**Kinesin family member 15 (KIF15), Chlorocebus sabaeus**

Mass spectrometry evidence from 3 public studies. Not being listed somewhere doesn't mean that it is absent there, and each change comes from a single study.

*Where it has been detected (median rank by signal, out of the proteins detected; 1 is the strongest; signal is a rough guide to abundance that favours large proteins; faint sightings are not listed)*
- COS-7 cells  no. 2200 of 7900 (1 study)
- Vero E6 cells  no. 1800 of 5100 (2 studies, 1500 to 2200)
- Vero E6 cells (Chlorocebus sabaeus with Severe acute respiratory syndrome coronavirus 2)  no. 2000 of 5200 (2 studies, 1500 to 2500)